**CFHR2 – Complement factor H-related protein 2 in Homo sapiens [P36980]**

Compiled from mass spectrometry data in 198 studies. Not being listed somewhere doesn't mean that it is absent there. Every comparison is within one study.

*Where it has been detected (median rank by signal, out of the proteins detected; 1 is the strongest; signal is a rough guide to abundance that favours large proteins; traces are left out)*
- aortic valve	rank 280 of 3800 (1 study)
- kidney perfusate	rank 98 of 310 (1 study)
- follicular fluid	rank 190 of 980 (1 study)
- surgical drain fluid	rank 260 of 1700 (1 study)
- blood serum	rank 150 of 390 (21 studies, middle half 140 to 170)
- aqueous humor	rank 200 of 740 (6 studies, 150 to 420)
- drain fluid	rank 290 of 1500 (1 study)
- blood plasma	rank 150 of 380 (44 studies, middle half 120 to 180)
- vitreous humor	rank 210 of 560 (3 studies, 150 to 400)
- synovial fluid	rank 230 of 490 (1 study)
- blood plasma (Homo sapiens with Severe acute respiratory syndrome coronavirus 2)	rank 180 of 290 (1 study)
- mitral valve	rank 310 of 780 (1 study)
- dermal interstitial fluid	rank 240 of 480 (1 study)
- cerebrospinal fluid	rank 360 of 960 (16 studies, middle half 280 to 420)
- lymph node perfusate	rank 500 of 1500 (1 study)
- prostate	rank 720 of 2500 (1 study)
- wound fluid	rank 420 of 750 (1 study)
- outer annulus fibrosus	rank 650 of 1500 (1 study)
- thoracic aorta	rank 1400 of 6800 (1 study)
- seminal vesicle	rank 730 of 1800 (1 study)
- ovary	rank 820 of 2300 (1 study)
- gingival crevicular fluid	rank 520 of 880 (1 study)
- carotid artery	rank 850 of 2200 (1 study)
- myocardium	rank 1400 of 6000 (1 study)
- anus	rank 1000 of 2600 (1 study)
- glomeruli	rank 1400 of 3800 (2 studies, 560 to 2200)
- stratum corneum	rank 1300 of 3500 (1 study)
- uterine fluid	rank 1100 of 2400 (1 study)
- sonicate fluid	rank 1000 of 1900 (2 studies, 390 to 1700)
- liver metastasis	rank 2000 of 7000 (1 study)
- urine	rank 1100 of 2100 (4 studies, 700 to 1400)
- skin	rank 1800 of 4500 (4 studies, 960 to 3200)
- thyroid	rank 1200 of 1900 (3 studies, 850 to 1300)
- kidney	rank 1800 of 4200 (2 studies, 810 to 2700)
- tonsil	rank 1300 of 2200 (1 study)
- bronchoalveolar lavage fluid	rank 1200 of 2000 (1 study)
- lung	rank 2400 of 6600 (2 studies, 1700 to 3000)
- lymph node	rank 1300 of 2000 (1 study)
- adrenal gland	rank 1800 of 3600 (1 study)
- breast	rank 2600 of 7300 (1 study)
- tumor interstitial fluid	rank 1500 of 2200 (1 study)
- thrombus	rank 1500 of 2300 (1 study)
- hepatocytes	rank 2100 of 4200 (2 studies, 2000 to 2100)
- ovarian tumor	rank 2900 of 7700 (2 studies, 2300 to 3400)
- anterior lens capsule	rank 2400 of 5500 (1 study)
- heart	rank 2200 of 4300 (2 studies)
- synovial membrane	rank 3000 of 7000 (1 study)
- hepatocyte spheroids	rank 2200 of 3700 (1 study)
- liver	rank 2500 of 4900 (10 studies, middle half 2200 to 2900)
- femoral artery	rank 2200 of 3600 (1 study)
- pancreatic tumor	rank 3400 of 8200 (2 studies, 2300 to 4500)
- kidney tubules	rank 2700 of 5000 (1 study)
- urinary bladder	rank 2600 of 4600 (1 study)
- skull	rank 2200 of 3300 (1 study)
- head and neck squamous cell carcinoma tumor	rank 4100 of 9200 (1 study)
- exocrine pancreas parenchyma	rank 3300 of 5900 (1 study)
- kidney cortex	rank 3600 of 6200 (1 study)
- primary hepatocytes	rank 3400 of 5400 (2 studies, 3200 to 3600)
- pleura	rank 3500 of 5500 (1 study)
- left atrium	rank 3500 of 5300 (1 study)
- right atrium	rank 3600 of 5200 (1 study)
- colorectal tumor	rank 4400 of 8000 (2 studies, 3100 to 5800)
- kidney tubulointerstitium	rank 4200 of 6800 (1 study)
- metastatic pancreatic ductal adenocarcinoma tumor	rank 4900 of 7000 (1 study)

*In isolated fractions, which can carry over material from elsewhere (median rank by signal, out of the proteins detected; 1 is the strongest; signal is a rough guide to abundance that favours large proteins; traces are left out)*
- blood plasma, bead-enriched proteins	rank 54 of 240 (1 study)
- blood plasma, perchloric acid-soluble fraction	rank 89 of 660 (1 study)
- blood plasma, depleted of abundant proteins	rank 100 of 800 (20 studies, middle half 79 to 140)
- cerebrospinal fluid, bead-enriched fraction	rank 150 of 1500 (1 study)
- blood serum, depleted of abundant proteins	rank 97 of 580 (8 studies, middle half 95 to 150)
- blood plasma, depleted of abundant proteins (Homo sapiens with Salmonella enterica)	rank 93 of 350 (1 study)
- ascites, depleted of abundant proteins	rank 110 of 420 (1 study)
- synovial fluid, depleted of abundant proteins	rank 100 of 350 (1 study)
- urine, extracellular vesicles	rank 410 of 2800 (2 studies, 83 to 740)
- amniotic fluid, depleted of abundant proteins (Homo sapiens with Human cytomegalovirus)	rank 250 of 960 (1 study)

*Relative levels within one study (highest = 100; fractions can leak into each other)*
- hepatocytes 100
- fractions of blood plasma: depleted of abundant proteins 100, whole 55, extracellular vesicles 45

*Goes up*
- blood plasma of adult humans depleted of 14 abundant proteins | dilated cardiomyopathy vs healthy controls | 41× (n=25)
- serum from human adults | ventilator-associated pneumonia vs healthy controls | 2.3× (n=4)
- cerebrospinal fluid from human patients | subarachnoid hemorrhage vs control | 1.8× (n=4)
- formalin-fixed paraffin-embedded endomyocardial biopsies from human heart | ATTR amyloidosis vs AL amyloidosis | 1.9× (n=28)
- urine of adult people | CKD stage 3 vs healthy controls | 4.4× (n=6)
- urine of adult people | CKD stage 5 vs healthy controls | 16× (n=6)
- urine of adult people | CKD stage 5 vs CKD stage 1 | 12× (n=9)
- urine of people in living kidney transplantation | recipients 4 weeks after transplantation vs donors before transplantation | 3.9× (n=23)
- tissue-engineered human veins | reconditioning with whole blood vs decellularized | 6.6× (n=15)

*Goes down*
- surgically resected breast tissue from patients with triple-negative breast cancer | triple-negative breast tumor vs matched adjacent non-tumor tissue | 2.2× (n=9)
- microdissected parenchymal regions of pancreas from pancreatic ductal adenocarcinoma patients | neoplastic parenchyma vs histologically healthy acinar parenchyma | 3.7× (n=9)
- formalin-fixed paraffin-embedded liver tissue from patients with hepatocellular carcinoma | lymphocyte-rich hepatocellular carcinoma vs adjacent normal tissue | 1.7× (n=13)
- skin tape strips from adults with moderate-to-severe atopic dermatitis, abrocitinib arm | abrocitinib 4 weeks vs before treatment, lesional skin | 5.3× (n=11)

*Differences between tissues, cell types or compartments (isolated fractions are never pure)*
- Homo sapiens cerebrospinal fluid | extracellular vesicles vs input CSF | 3.3× lower (n=2, technical repeats)
- Homo sapiens | hepatic stellate cells vs hepatocytes | quantified only in Hepatocytes (n=3)
- Homo sapiens | liver sinusoidal endothelial cells vs hepatocytes | quantified only in Hepatocytes (n=3)
- Homo sapiens | subacromial bursa vs supraspinatus tendon | 2.5× lower (n=7)